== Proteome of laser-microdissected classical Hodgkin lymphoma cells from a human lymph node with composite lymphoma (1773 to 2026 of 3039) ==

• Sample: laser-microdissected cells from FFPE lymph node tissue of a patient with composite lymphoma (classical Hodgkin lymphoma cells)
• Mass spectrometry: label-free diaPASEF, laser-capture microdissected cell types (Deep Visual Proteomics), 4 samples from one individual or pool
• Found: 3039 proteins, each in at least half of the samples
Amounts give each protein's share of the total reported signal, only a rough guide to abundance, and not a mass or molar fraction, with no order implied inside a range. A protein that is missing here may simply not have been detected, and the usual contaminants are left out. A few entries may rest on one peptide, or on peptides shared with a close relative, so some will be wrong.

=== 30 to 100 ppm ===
A2M (Alpha-2-macroglobulin); ACSF2 (Medium-chain acyl-CoA ligase ACSF2, mitochondrial); ADPGK (ADP-dependent glucokinase); AHSA1 (Activator of 90 kDa heat shock protein ATPase homolog 1); AIF1 (Allograft inflammatory factor 1); AKAP13 (A-kinase anchor protein 13); ALDH18A1 (Delta-1-pyrroline-5-carboxylate synthase); ALDH1A1 (Aldehyde dehydrogenase 1A1); ANKHD1 (Ankyrin repeat and KH domain-containing protein 1); ANKRD44 (Serine/threonine-protein phosphatase 6 regulatory ankyrin repeat subunit B); AP1B1 (AP-1 complex subunit beta-1); AP2S1 (AP-2 complex subunit sigma); AP3B1 (AP-3 complex subunit beta-1); APMAP (Adipocyte plasma membrane-associated protein); APOBEC3C (DNA dC->dU-editing enzyme APOBEC-3C); ARFIP1 (Arfaptin-1); ASH2L (Set1/Ash2 histone methyltransferase complex subunit ASH2); ATG3 (Ubiquitin-like-conjugating enzyme ATG3); ATP13A1 (Endoplasmic reticulum transmembrane helix translocase); ATP2C1 (Calcium-transporting ATPase type 2C member 1); ATP5MF (ATP synthase F(0) complex subunit f, mitochondrial); ATXN10 (Ataxin-10); BABAM1 (BRISC and BRCA1-A complex member 1); BAG2 (BAG family molecular chaperone regulator 2); BMS1 (Ribosome biogenesis protein BMS1 homolog); BROX (BRO1 domain-containing protein BROX); BSG (Basigin); C11orf54 (Ester hydrolase C11orf54).
CARD16 (Caspase recruitment domain-containing protein 16); CBX1 (Chromobox protein homolog 1); CCDC86 (Coiled-coil domain-containing protein 86); CCNK (Cyclin-K); CD2BP2 (CD2 antigen cytoplasmic tail-binding protein 2); CDC73 (Parafibromin); CDKN2AIP (CDKN2A-interacting protein); CGAS (Cyclic GMP-AMP synthase); CIAO1 (Probable cytosolic iron-sulfur protein assembly protein CIAO1); CMBL (Carboxymethylenebutenolidase homolog); COMMD3 (COMM domain-containing protein 3); COPG2/COPG1 (Coatomer subunit gamma-2); COX20 (Cytochrome c oxidase assembly protein COX20, mitochondrial); COX7A2 (Cytochrome c oxidase subunit 7A2, mitochondrial); CPSF1 (Cleavage and polyadenylation specificity factor subunit 1); CRLF3 (Cytokine receptor-like factor 3); CSDE1 (Cold shock domain-containing protein E1); CTNNBL1 (Beta-catenin-like protein 1); DARS2 (Aspartate--tRNA ligase, mitochondrial); DBR1 (Lariat debranching enzyme); DCAF1 (DDB1- and CUL4-associated factor 1); DCN (Decorin); DDX41 (Probable ATP-dependent RNA helicase DDX41); DERPC (Decreased expression in renal and prostate cancer protein); DFFA (DNA fragmentation factor subunit alpha); DHX30 (ATP-dependent RNA helicase DHX30); DIDO1 (Death-inducer obliterator 1); DNPEP (Aspartyl aminopeptidase).
DOCK10 (Dedicator of cytokinesis protein 10); DPYSL3 (Dihydropyrimidinase-related protein 3); DR1 (Protein Dr1); EIF2AK2 (Interferon-induced, double-stranded RNA-activated protein kinase); EIF2B3 (Translation initiation factor eIF2B subunit gamma); EIF3J (Eukaryotic translation initiation factor 3 subunit J); EIF3L (Eukaryotic translation initiation factor 3 subunit L); EML3 (Echinoderm microtubule-associated protein-like 3); ENSA (Alpha-endosulfine); EP400 (E1A-binding protein p400); EPS15 (Epidermal growth factor receptor substrate 15); EXOSC4 (Exosome complex component RRP41); FDXR (NADPH:adrenodoxin oxidoreductase, mitochondrial); FKBP15 (FK506-binding protein 15); FTSJ3 (pre-rRNA 2'-O-ribose RNA methyltransferase FTSJ3); GAR1 (H/ACA ribonucleoprotein complex subunit 1); GEMIN8 (Gem-associated protein 8); GFPT1 (Glutamine--fructose-6-phosphate aminotransferase [isomerizing] 1); GGCT (Gamma-glutamylcyclotransferase); GLRX (Glutaredoxin-1); GNG5 (Guanine nucleotide-binding protein G(I)/G(S)/G(O) subunit gamma-5); GPKOW (G-patch domain and KOW motifs-containing protein); GTF2F1 (General transcription factor IIF subunit 1); GYG1 (Glycogenin-1); HDAC2 (Histone deacetylase 2); HDHD5 (Haloacid dehalogenase-like hydrolase domain-containing 5); HIBCH (3-hydroxyisobutyryl-CoA hydrolase, mitochondrial); HIRIP3 (HIRA-interacting protein 3).
HMGB3 (High mobility group protein B3); HVCN1 (Voltage-gated hydrogen channel 1); IARS1 (Isoleucine--tRNA ligase, cytoplasmic); IARS2 (Isoleucine--tRNA ligase, mitochondrial); IGLV4-60 (Immunoglobulin lambda variable 4-60); IKZF3 (Zinc finger protein Aiolos); INPPL1 (Phosphatidylinositol 3,4,5-trisphosphate 5-phosphatase 2); INTS1 (Integrator complex subunit 1); IPO4 (Importin-4); IQGAP2 (Ras GTPase-activating-like protein IQGAP2); IRAG2 (Inositol 1,4,5-triphosphate receptor associated 2); IRF2BP2 (Interferon regulatory factor 2-binding protein 2); IRF9 (Interferon regulatory factor 9); ISG15 (Ubiquitin-like protein ISG15); IWS1 (Protein IWS1 homolog); JCHAIN (Immunoglobulin J chain); KDM3B (Lysine-specific demethylase 3B); KDM4B (Lysine-specific demethylase 4B); KIFC1 (Kinesin-like protein KIFC1); KLC2 (Kinesin light chain 2); KMT2A (Histone-lysine N-methyltransferase 2A); KPNA1 (Importin subunit alpha-5); KRR1 (KRR1 small subunit processome component homolog); LAMC1 (Laminin subunit gamma-1); LCK (Tyrosine-protein kinase Lck); LEMD3 (Inner nuclear membrane protein Man1); LIMA1 (LIM domain and actin-binding protein 1); LIMD1 (LIM domain-containing protein 1).
LY75 (Lymphocyte antigen 75); LYN (Tyrosine-protein kinase Lyn); LZTFL1 (Leucine zipper transcription factor-like protein 1); MACF1 (Microtubule-actin cross-linking factor 1, isoforms 1/2/3/4/5); MCCC1 (Methylcrotonoyl-CoA carboxylase subunit alpha, mitochondrial); MCCC2 (Methylcrotonoyl-CoA carboxylase beta chain, mitochondrial); MED6 (Mediator of RNA polymerase II transcription subunit 6); METAP1 (Methionine aminopeptidase 1); MIA2 (Melanoma inhibitory activity protein 2); MIEN1 (Migration and invasion enhancer 1); MLH1 (DNA mismatch repair protein Mlh1); MRE11 (Double-strand break repair protein MRE11); MRPL17 (Large ribosomal subunit protein bL17m); MRPS18B (Small ribosomal subunit protein mS40); MSH6 (DNA mismatch repair protein Msh6); MTA1 (Metastasis-associated protein MTA1); MYO5A (Unconventional myosin-Va); NAE1 (NEDD8-activating enzyme E1 regulatory subunit); NCCRP1 (F-box only protein 50); NCOR1 (Nuclear receptor corepressor 1); NDUFA9 (NADH dehydrogenase [ubiquinone] 1 alpha subcomplex subunit 9, mitochondrial); NDUFB4 (NADH dehydrogenase [ubiquinone] 1 beta subcomplex subunit 4); NDUFB6 (NADH dehydrogenase [ubiquinone] 1 beta subcomplex subunit 6); NDUFS7 (NADH dehydrogenase [ubiquinone] iron-sulfur protein 7, mitochondrial); NELFA (Negative elongation factor A); NID1 (Nidogen-1); NKRF (NF-kappa-B-repressing factor); NLRX1 (NLR family member X1).
NOP10 (H/ACA ribonucleoprotein complex subunit 3); NUDCD1 (NudC domain-containing protein 1); NUDCD3 (NudC domain-containing protein 3); NUP35 (Nucleoporin NUP35); NUP98 (Nuclear pore complex protein Nup98-Nup96); OPTN (Optineurin); OTUD6B (Deubiquitinase OTUD6B); PARP14 (Protein mono-ADP-ribosyltransferase PARP14); PDLIM2 (PDZ and LIM domain protein 2); PEX19 (Peroxisomal biogenesis factor 19); PFDN4 (Prefoldin subunit 4); PFDN5 (Prefoldin subunit 5); PHIP (PH-interacting protein); PIK3R4 (Phosphoinositide 3-kinase regulatory subunit 4); PITRM1 (Presequence protease, mitochondrial); PLCB1 (1-phosphatidylinositol 4,5-bisphosphate phosphodiesterase beta-1); PLOD3 (Multifunctional procollagen lysine hydroxylase and glycosyltransferase LH3); PMPCB (Mitochondrial-processing peptidase subunit beta); PNPLA6 (Patatin-like phospholipase domain-containing protein 6); POLR2H (DNA-directed RNA polymerases I, II, and III subunit RPABC3); POR (NADPH--cytochrome P450 reductase); PPP1R10 (Serine/threonine-protein phosphatase 1 regulatory subunit 10); PPP1R2 (Protein phosphatase inhibitor 2); PPP2R2A (Serine/threonine-protein phosphatase 2A 55 kDa regulatory subunit B alpha isoform); PPWD1 (Peptidylprolyl isomerase domain and WD repeat-containing protein 1); PREP (Prolyl endopeptidase); PRKD2 (Serine/threonine-protein kinase D2); PRP4K (Serine/threonine-protein kinase PRP4 homolog).
PRPF31 (U4/U6 small nuclear ribonucleoprotein Prp31); PRPF38B (Pre-mRNA-splicing factor 38B); PRRC2A/PRRC2C (Protein PRRC2A); PSMB7 (Proteasome subunit beta type-7); PSMD14 (26S proteasome non-ATPase regulatory subunit 14); PSMG1 (Proteasome assembly chaperone 1); PURA (Transcriptional activator protein Pur-alpha); PUS1 (Pseudouridylate synthase 1 homolog); PUS7 (Pseudouridylate synthase 7 homolog); PYCARD (Apoptosis-associated speck-like protein containing a CARD); PYCR2 (Pyrroline-5-carboxylate reductase 2); RAB6A (Ras-related protein Rab-6A); RABEP2 (Rab GTPase-binding effector protein 2); RABL6 (Rab-like protein 6); RAE1 (mRNA export factor RAE1); RASSF2 (Ras association domain-containing protein 2); RBM15 (RNA-binding protein 15); RBM26 (RNA-binding protein 26); RBM42 (RNA-binding protein 42); RFTN1 (Raftlin); RIPK1 (Receptor-interacting serine/threonine-protein kinase 1); RNMT (mRNA cap guanine-N(7) methyltransferase); RPAP3 (RNA polymerase II-associated protein 3); RPN2 (Dolichyl-diphosphooligosaccharide--protein glycosyltransferase subunit 2); RRAS/RRAS2 (Ras-related protein R-Ras); RUNX3 (Runt-related transcription factor 3); SAR1A (Small COPII coat GTPase SAR1A); SCO2 (Protein SCO2 homolog, mitochondrial).
SCRN2 (Secernin-2); SDHB (Succinate dehydrogenase [ubiquinone] iron-sulfur subunit, mitochondrial); SEH1L (Nucleoporin SEH1); SETX (Probable helicase senataxin); SHMT1/SHMT2 (Serine hydroxymethyltransferase, cytosolic); SHTN1 (Shootin-1); SIN3A (Paired amphipathic helix protein Sin3a); SLAIN2 (SLAIN motif-containing protein 2); SNRPF (Small nuclear ribonucleoprotein F); SP110 (Sp110 nuclear body protein); SP140 (Nuclear body protein SP140); SRPRA (Signal recognition particle receptor subunit alpha); STIM1 (Stromal interaction molecule 1); STK10 (Serine/threonine-protein kinase 10); STRN (Striatin); STT3A (Dolichyl-diphosphooligosaccharide--protein glycosyltransferase subunit STT3A); STUB1 (E3 ubiquitin-protein ligase CHIP); SUPT5H (Transcription elongation factor SPT5); TBC1D5 (TBC1 domain family member 5); TBCD (Tubulin-specific chaperone D); TBL1XR1 (F-box-like/WD repeat-containing protein TBL1XR1); TFG (Protein TFG); THOC3 (THO complex subunit 3); THOP1 (Thimet oligopeptidase); TMEM160 (Transmembrane protein 160); TNS3 (Tensin-3); TRA2A (Transformer-2 protein homolog alpha); TREX1 (Three-prime repair exonuclease 1).
TRIM25 (E3 ubiquitin/ISG15 ligase TRIM25); TRMT61A (tRNA (adenine(58)-N(1))-methyltransferase catalytic subunit TRMT61A); TSC22D4 (TSC22 domain family protein 4); TSN (Translin); TSR1 (Pre-rRNA-processing protein TSR1 homolog); TXN2 (Thioredoxin, mitochondrial); TXNDC12 (Thioredoxin domain-containing protein 12); UBA3 (NEDD8-activating enzyme E1 catalytic subunit); UBE2K (Ubiquitin-conjugating enzyme E2 K); UBE2L3 (Ubiquitin-conjugating enzyme E2 L3); UCHL5 (Ubiquitin carboxyl-terminal hydrolase isozyme L5); UNC13D (Protein unc-13 homolog D); UPF1 (Regulator of nonsense transcripts 1); UQCRB (Cytochrome b-c1 complex subunit 7); UQCRQ (Cytochrome b-c1 complex subunit 8); UTP18 (U3 small nucleolar RNA-associated protein 18 homolog); VAC14 (Protein VAC14 homolog); WDR33 (pre-mRNA 3' end processing protein WDR33); WDR46 (WD repeat-containing protein 46); WIZ (Protein Wiz); XAB2 (Pre-mRNA-splicing factor SYF1); XPC (DNA repair protein complementing XP-C cells); XPNPEP1 (Xaa-Pro aminopeptidase 1); XRCC1 (DNA repair protein XRCC1); YKT6 (Synaptobrevin homolog YKT6); YY1 (Transcriptional repressor protein YY1); ZFR (Zinc finger RNA-binding protein); ZMYND8 (MYND-type zinc finger-containing chromatin reader ZMYND8).
ZNF438 (Zinc finger protein 438); ZNRD2 (Protein ZNRD2).